== polr2h – DNA-directed RNA polymerases I, II, and III subunit RPABC3, Danio rerio ==

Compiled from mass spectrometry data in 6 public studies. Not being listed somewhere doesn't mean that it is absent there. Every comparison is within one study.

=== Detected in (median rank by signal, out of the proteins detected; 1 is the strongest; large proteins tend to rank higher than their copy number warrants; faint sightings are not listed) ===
* endothelial cells | no. 340 of 2000 (1 study)
* PAC2 cells | no. 1900 of 6400 (1 study)
* larva | no. 2100 of 6000 (1 study)
* larval trunk | no. 2300 of 5700 (1 study)
* embryo | no. 2200 of 3800 (1 study)
* atrium | no. 3000 of 5300 (1 study)
* ventricle | no. 3100 of 5000 (1 study)

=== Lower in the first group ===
* day 14 (stationary phase) vs day 8 (exponential phase), in zebrafish PAC2 embryonic cell line cultured cells: 1.7× (n=4)
* day 28 (late stationary phase) vs day 4 (early exponential phase), in zebrafish PAC2 embryonic cell line cultured cells: 1.8× (n=3)
* day 18 (early stationary phase) vs day 7 (mid-exponential phase), in zebrafish PAC2 embryonic cell line cultured cells: 1.6× (n=3)